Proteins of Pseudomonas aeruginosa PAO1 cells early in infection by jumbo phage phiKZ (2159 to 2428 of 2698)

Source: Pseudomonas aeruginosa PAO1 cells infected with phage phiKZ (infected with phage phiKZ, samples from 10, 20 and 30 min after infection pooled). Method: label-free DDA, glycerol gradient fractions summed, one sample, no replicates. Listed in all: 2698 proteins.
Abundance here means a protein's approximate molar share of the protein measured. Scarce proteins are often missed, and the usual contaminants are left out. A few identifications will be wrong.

2159. cyaB CyaB	2.6 ppm
2160. PA5048 Probable nuclease	2.5 ppm
2161. engB Probable GTP-binding protein EngB	2.5 ppm
2162. PA2737 HTH merR-type domain-containing protein	2.5 ppm
2163. glnD Bifunctional uridylyltransferase/uridylyl-removing enzyme	2.5 ppm
2164. PA2793 Lipoprotein	2.5 ppm
2165. PA0787 ATPase_AAA_core domain-containing protein	2.5 ppm
2166. gcvP2 Glycine dehydrogenase (decarboxylating) 2	2.5 ppm
2167. Q8SD22 PHIKZ140	2.5 ppm
2168. PA2601 Probable transcriptional regulator	2.5 ppm
2169. PA3672 Probable ATP-binding component of ABC transporter	2.5 ppm
2170. PA1853 Probable transcriptional regulator	2.5 ppm
2171. PA3461 Osmoprotectant NAGGN system M42 family peptidase	2.4 ppm
2172. PA4320 Protein-glutamine gamma-glutamyltransferase-like C-terminal domain-containing protein	2.4 ppm
2173. rlmF Ribosomal RNA large subunit methyltransferase F	2.4 ppm
2174. PA4198 Probable AMP-binding enzyme	2.4 ppm
2175. PA4499 Probable transcriptional regulator	2.4 ppm
2176. fdhE Protein FdhE homolog	2.4 ppm
2177. PA4775 DUF155 domain-containing protein	2.4 ppm
2178. pstA Phosphate transport system permease protein PstA	2.4 ppm
2179. pqsD Anthraniloyl-CoA anthraniloyltransferase	2.4 ppm
2180. tyrS1 Tyrosine--tRNA ligase 1	2.4 ppm
2181. PA1354 YCII domain-containing protein	2.4 ppm
2182. braF High-affinity branched-chain amino acid transport ATP-binding protein BraF	2.3 ppm
2183. PA1965 Lipoprotein	2.3 ppm
2184. PA1839 Probable RNA methyltransferase PA1839	2.3 ppm
2185. PA5189 Probable transcriptional regulator	2.3 ppm
2186. ubiH UbiH protein	2.3 ppm
2187. proC Pyrroline-5-carboxylate reductase	2.3 ppm
2188. PA1283 Probable transcriptional regulator	2.3 ppm
2189. PA0549 Uncharacterized protein	2.3 ppm
2190. PA2972 7-methyl-GTP pyrophosphatase	2.3 ppm
2191. ftsW Probable peptidoglycan glycosyltransferase FtsW	2.3 ppm
2192. PA0877 Probable transcriptional regulator	2.3 ppm
2193. PA0756 Probable two-component response regulator	2.3 ppm
2194. PA3853 Probable transferase	2.3 ppm
2195. PA1166 DLH domain-containing protein	2.3 ppm
2196. PA3353 Pilus assembly protein PilZ	2.3 ppm
2197. PA3240 Putative quercetin 2,3-dioxygenase PA3240	2.3 ppm
2198. PA3187 Probable ATP-binding component of ABC transporter	2.2 ppm
2199. PA1489 FAD/NAD(P)-binding oxidoreductase	2.2 ppm
2200. PA2993 FAD:protein FMN transferase	2.2 ppm
2201. PA4330 Probable enoyl-CoA hydratase/isomerase	2.2 ppm
2202. PA2028 Probable transcriptional regulator	2.2 ppm
2203. PA3052 Uncharacterized protein	2.2 ppm
2204. phhR HTH-type transcriptional regulatory protein TyrR	2.2 ppm
2205. mcpB Methyl-accepting chemotaxis protein McpB	2.2 ppm
2206. gacA Response regulator GacA	2.2 ppm
2207. ambB AMB antimetabolite synthetase AmbB	2.2 ppm
2208. PA4132 HTH gntR-type domain-containing protein	2.2 ppm
2209. PA3190 Probable binding protein component of ABC sugar transporter	2.2 ppm
2210. senC SenC	2.2 ppm
2211. PA4373 DUF1513 domain-containing protein	2.2 ppm
2212. PA2201 DUF1911 domain-containing protein	2.2 ppm
2213. hutF Formimidoylglutamate deiminase	2.2 ppm
2214. PA4792 GP-PDE domain-containing protein	2.2 ppm
2215. rlmH Ribosomal RNA large subunit methyltransferase H	2.1 ppm
2216. blc Outer membrane lipoprotein Blc	2.1 ppm
2217. PA5071 Ribosomal RNA small subunit methyltransferase E	2.1 ppm
2218. PA2705 VWA domain-containing protein	2.1 ppm
2219. PA2610 GST C-terminal domain-containing protein	2.1 ppm
2220. PA2049 Alkaline phosphatase family protein	2.1 ppm
2221. pyrR Bifunctional protein PyrR	2.1 ppm
2222. PA2609 Thymidine phosphorylase	2.1 ppm
2223. PA5456 Glycosyltransferase	2.1 ppm
2224. PA1198 NlpC/P60 domain-containing protein	2.1 ppm
2225. phnA Anthranilate synthase component 1, pyocyanine specific	2.1 ppm
2226. Q8SD90 PHIKZ072	2.1 ppm
2227. gnuT Gluconate permease	2 ppm
2228. PA2448 Amidohydro_3 domain-containing protein	2 ppm
2229. PA2402 Probable non-ribosomal peptide synthetase	2 ppm
2230. mexI Probable Resistance-Nodulation-Cell Division (RND) efflux transporter	2 ppm
2231. PA2033 FAD-binding FR-type domain-containing protein	2 ppm
2232. PA1807 Probable ATP-binding component of ABC transporter	2 ppm
2233. PA2913 Fe/B12 periplasmic-binding domain-containing protein	2 ppm
2234. PA2345 Pyr_redox_2 domain-containing protein	2 ppm
2235. oxyR OxyR	2 ppm
2236. fimU Type II secretion system protein H	2 ppm
2237. PA5210 Probable secretion pathway ATPase	2 ppm
2238. recN DNA repair protein RecN	2 ppm
2239. recF DNA replication and repair protein RecF	2 ppm
2240. parS Histidine kinase	2 ppm
2241. PA3398 Probable transcriptional regulator	2 ppm
2242. Q8SCS4 PHIKZ238	1.9 ppm
2243. PA1890 Probable glutathione S-transferase	1.9 ppm
2244. PA2699 Amidohydro_3 domain-containing protein	1.9 ppm
2245. PA2756 Uncharacterized protein	1.9 ppm
2246. PA4286 BPL/LPL catalytic domain-containing protein	1.9 ppm
2247. wspB CheW-like domain-containing protein	1.9 ppm
2248. PA4498 Probable metallopeptidase	1.9 ppm
2249. pvdL PvdL	1.9 ppm
2250. PA0758 HDOD domain-containing protein	1.9 ppm
2251. tse1 Peptidoglycan amidase Tse1	1.9 ppm
2252. PA4135 Probable transcriptional regulator	1.9 ppm
2253. Q8SCT8 PHIKZ224	1.9 ppm
2254. pilI Protein PilI	1.9 ppm
2255. PA1367 PhzF family phenazine biosynthesis protein	1.8 ppm
2256. PA2190 Glucose starvation-inducible protein B	1.8 ppm
2257. pslF PslF	1.8 ppm
2258. PA1811 Probable solute-binding protein	1.8 ppm
2259. PA1405 DNA helicase	1.8 ppm
2260. pvdJ PvdJ	1.8 ppm
2261. PA4390 Peptide chain release factor RF-3	1.8 ppm
2262. pslD PslD	1.8 ppm
2263. PA2761 Transmembrane protein	1.8 ppm
2264. mcpN Methyl-accepting chemotaxis protein McpN	1.8 ppm
2265. PA0915 DUF1456 family protein	1.8 ppm
2266. PA2542 Translocation and assembly module TamB C-terminal domain-containing protein	1.7 ppm
2267. PA5397 V4R domain-containing protein	1.7 ppm
2268. tmk Thymidylate kinase	1.7 ppm
2269. Q8SDG1 PHIKZ001	1.7 ppm
2270. PA0056 Probable transcriptional regulator	1.7 ppm
2271. PA2331 CMD domain-containing protein	1.7 ppm
2272. dsbE Thiol:disulfide interchange protein DsbE	1.7 ppm
2273. PA4987 Probable transcriptional regulator	1.7 ppm
2274. PA2463 POTRA domain-containing protein	1.7 ppm
2275. PA4035 FecR domain-containing protein	1.7 ppm
2276. ampD Beta-lactamase expression regulator AmpD	1.7 ppm
2277. PA2040 Probable glutamine synthetase	1.7 ppm
2278. cobL Precorrin-6Y C(5,15)-methyltransferase [decarboxylating]	1.7 ppm
2279. pilG Protein PilG	1.7 ppm
2280. PA5471 3'-phosphate/5'-hydroxy nucleic acid ligase	1.7 ppm
2281. PA2063 DUF2235 domain-containing protein	1.7 ppm
2282. PA0536 TPM_phosphatase domain-containing protein	1.6 ppm
2283. pchA Salicylate biosynthesis isochorismate synthase	1.6 ppm
2284. impA Immunomodulating metalloprotease	1.6 ppm
2285. ampDh3 N-acetylmuramoyl-L-alanine amidase	1.6 ppm
2286. PA4396 Probable two-component response regulator	1.6 ppm
2287. PA1741 GST N-terminal domain-containing protein	1.6 ppm
2288. PA1930 Probable chemotaxis transducer	1.6 ppm
2289. PA1640 PNPLA domain-containing protein	1.6 ppm
2290. PA0454 FUSC-like domain-containing protein	1.6 ppm
2291. hscB Co-chaperone protein HscB homolog	1.6 ppm
2292. PA4130 Probable sulfite or nitrite reductase	1.6 ppm
2293. PA3460 Probable acetyltransferase	1.6 ppm
2294. aceK Isocitrate dehydrogenase kinase/phosphatase	1.6 ppm
2295. PA2911 Probable TonB-dependent receptor	1.6 ppm
2296. tsi6 Immune protein Tsi6	1.6 ppm
2297. sbp Sulfate-binding protein	1.6 ppm
2298. usg USG-1 protein homolog	1.6 ppm
2299. L7SZ40 PHIKZ286.1	1.6 ppm
2300. cobB Hydrogenobyrinate a,c-diamide synthase	1.6 ppm
2301. bpt Aspartate/glutamate leucyltransferase	1.6 ppm
2302. PA1269 Probable transcriptional regulator	1.6 ppm
2303. PA3332 Uncharacterized PhzA/B-like protein PA3332	1.6 ppm
2304. pbpA Peptidoglycan D,D-transpeptidase MrdA	1.6 ppm
2305. PA4608 Cyclic diguanosine monophosphate-binding protein PA4608	1.6 ppm
2306. PA1752 2-dehydropantoate 2-reductase	1.5 ppm
2307. PA2010 Probable transcriptional regulator	1.5 ppm
2308. PA4371 Cytochrome c domain-containing protein	1.5 ppm
2309. PA3213 MlaD domain-containing protein	1.5 ppm
2310. PA5181 Probable oxidoreductase	1.5 ppm
2311. PA2877 Probable transcriptional regulator	1.5 ppm
2312. PA2018 Efflux pump membrane transporter	1.5 ppm
2313. PA3301 Hydrolase_4 domain-containing protein	1.5 ppm
2314. Q8SD58 PHIKZ104	1.5 ppm
2315. PA5232 Biotin_lipoyl_2 domain-containing protein	1.5 ppm
2316. PA1462 Probable plasmid partitioning protein	1.5 ppm
2317. gltR Transcriptional regulatory protein GltR	1.5 ppm
2318. fecA Fe(III) dicitrate transport protein FecA	1.5 ppm
2319. PA0491 Probable transcriptional regulator	1.5 ppm
2320. motB Chemotaxis protein MotB	1.5 ppm
2321. PA0797 Probable transcriptional regulator	1.5 ppm
2322. PA0799 Probable helicase	1.5 ppm
2323. hitB Iron (III)-transport system permease HitB	1.5 ppm
2324. PA5404 Uncharacterized protein	1.5 ppm
2325. PA2204 Probable binding protein component of ABC transporter	1.4 ppm
2326. PA0457 Zn_protease domain-containing protein	1.4 ppm
2327. pmrB Sensor protein kinase PmrB	1.4 ppm
2328. PA5113 DUF3999 domain-containing protein	1.4 ppm
2329. narX Sensor protein	1.4 ppm
2330. tsaC Threonylcarbamoyl-AMP synthase	1.4 ppm
2331. pmrA Response regulator protein PmrA	1.4 ppm
2332. pslL Acyl_transf_3 domain-containing protein	1.4 ppm
2333. PA1608 Probable chemotaxis transducer	1.4 ppm
2334. bdlA Biofilm dispersion protein BdlA	1.4 ppm
2335. ureC Urease subunit alpha	1.4 ppm
2336. ampG AmpG	1.4 ppm
2337. PA0920 Phosphatidylglycerol lysyltransferase	1.4 ppm
2338. PA3717 Peptidyl-prolyl cis-trans isomerase	1.4 ppm
2339. PA3086 Rhomboid family intramembrane serine protease	1.4 ppm
2340. aphB Acetylpolyamine amidohydrolase 2	1.3 ppm
2341. PA2725 Probable chaperone	1.3 ppm
2342. PA0345 DUF2868 domain-containing protein	1.3 ppm
2343. flgE Flagellar hook protein FlgE	1.3 ppm
2344. pdxH Pyridoxine/pyridoxamine 5'-phosphate oxidase	1.3 ppm
2345. PA4222 Probable ATP-binding component of ABC transporter	1.3 ppm
2346. PA0156 Probable Resistance-Nodulation-Cell Division (RND) efflux membrane fusion protein	1.3 ppm
2347. PA5152 Probable ATP-binding component of ABC transporter	1.3 ppm
2348. PA3128 Probable short-chain dehydrogenase	1.3 ppm
2349. PA4118 Periplasmic protein-like protein	1.3 ppm
2350. PA1889 Uncharacterized protein	1.3 ppm
2351. Q8SD41 PHIKZ121	1.3 ppm
2352. PA5183 Glycine zipper domain-containing protein	1.3 ppm
2353. PA5455 Glycosyltransferase	1.3 ppm
2354. PA2594 PBPb domain-containing protein	1.3 ppm
2355. tsi3 Immune protein Tsi3	1.2 ppm
2356. L7SZ33 PHIKZ218.1	1.2 ppm
2357. PA2581 Lipoprotein	1.2 ppm
2358. PA0804 Probable oxidoreductase	1.2 ppm
2359. PA1141 Probable transcriptional regulator	1.2 ppm
2360. PA5459 Methyltransf_11 domain-containing protein	1.2 ppm
2361. liuR Regulator of liu genes	1.2 ppm
2362. pth Peptidyl-tRNA hydrolase	1.2 ppm
2363. polB DNA polymerase	1.2 ppm
2364. PA0925 META domain-containing protein	1.2 ppm
2365. PA2100 Probable transcriptional regulator	1.2 ppm
2366. rimK Probable alpha-L-glutamate ligase	1.2 ppm
2367. PA4843 Probable two-component response regulator	1.2 ppm
2368. fliO Flagellar protein FliO	1.1 ppm
2369. PA0949 NAD(P)H dehydrogenase (quinone)	1.1 ppm
2370. PA1595 Biotin protein ligase C-terminal domain-containing protein	1.1 ppm
2371. PA1036 Uncharacterized protein	1.1 ppm
2372. ftsQ Cell division protein FtsQ	1.1 ppm
2373. PA0356 HDOD domain-containing protein	1.1 ppm
2374. PA5258 Heme biosynthesis operon protein HemX	1.1 ppm
2375. PA4513 Probable oxidoreductase	1.1 ppm
2376. pslG PslG	1.1 ppm
2377. pilO Type IV pilus inner membrane component PilO	1.1 ppm
2378. kup Probable potassium transport system protein Kup	1.1 ppm
2379. PA4582 PHB domain-containing protein	1.1 ppm
2380. PA4475 CN hydrolase domain-containing protein	1.1 ppm
2381. hchA Protein/nucleic acid deglycase HchA	1.1 ppm
2382. PA2449 Probable transcriptional regulator	1.1 ppm
2383. queF NADPH-dependent 7-cyano-7-deazaguanine reductase	1.1 ppm
2384. xcpR Type II secretion system protein E	1.1 ppm
2385. ppkA Non-specific serine/threonine protein kinase	1.1 ppm
2386. PA4188 Dihydrodipicolinate synthase family protein	1.1 ppm
2387. piuA Probable TonB-dependent siderophore receptor PiuA	1.1 ppm
2388. wspE Histidine kinase	1.1 ppm
2389. PA1859 Probable transcriptional regulator	1.1 ppm
2390. moaA2 GTP 3',8-cyclase 2	1.1 ppm
2391. PA2942 Probable magnesium chelatase	1.1 ppm
2392. PA2826 Glutathione peroxidase	1.1 ppm
2393. fleR Response regulator protein FleR	1 ppm
2394. PA5028 AAA_31 domain-containing protein	1 ppm
2395. pcm Protein-L-isoaspartate O-methyltransferase	1 ppm
2396. wspR Probable two-component response regulator	1 ppm
2397. parR Two-component response regulator, ParR	1 ppm
2398. lpd3 Dihydrolipoyl dehydrogenase 3	1 ppm
2399. cmaX Divalent cation transporter CmaX	1 ppm
2400. PA3459 Probable glutamine amidotransferase	1 ppm
2401. cysT Sulfate transport system permease protein CysT	1 ppm
2402. wspC Probable biofilm formation methyltransferase WspC	1 ppm
2403. fliD B-type flagellar hook-associated protein 2	1 ppm
2404. ctpH Methyl-accepting chemotaxis protein CtpH	1 ppm
2405. phr Deoxyribodipyrimidine photolyase	1 ppm
2406. katB Catalase	1 ppm
2407. Q8SD12 PHIKZ150	0.99 ppm
2408. PA3866 Pyocin protein	0.99 ppm
2409. PA3079 SSD domain-containing protein	0.99 ppm
2410. PA4476 YhdP central domain-containing protein	0.98 ppm
2411. PA0477 Probable transcriptional regulator	0.98 ppm
2412. PA5269 Uncharacterized protein	0.96 ppm
2413. Q8SCT9 PHIKZ223	0.96 ppm
2414. PA5198 Murein tetrapeptide carboxypeptidase	0.96 ppm
2415. PA5148 Probable Fe(2+)-trafficking protein	0.96 ppm
2416. PA1285 Probable transcriptional regulator	0.95 ppm
2417. pchG Pyochelin biosynthetic protein PchG	0.95 ppm
2418. PA1872 Peptidase	0.94 ppm
2419. PA5370 Probable major facilitator superfamily (MFS) transporter	0.93 ppm
2420. PA0832 Lactamase_B domain-containing protein	0.93 ppm
2421. PA0148 Adenine deaminase	0.92 ppm
2422. phnW 2-aminoethylphosphonate--pyruvate transaminase	0.92 ppm
2423. tilS tRNA(Ile)-lysidine synthase	0.91 ppm
2424. arnT Undecaprenyl phosphate-alpha-4-amino-4-deoxy-L-arabinose arabinosyl transferase	0.9 ppm
2425. PA5376 Probable ATP-binding component of ABC transporter	0.88 ppm
2426. msrP Protein-methionine-sulfoxide reductase catalytic subunit MsrP	0.87 ppm
2427. narG Nitrate reductase (quinone)	0.86 ppm
2428. PA0233 Probable transcriptional regulator	0.86 ppm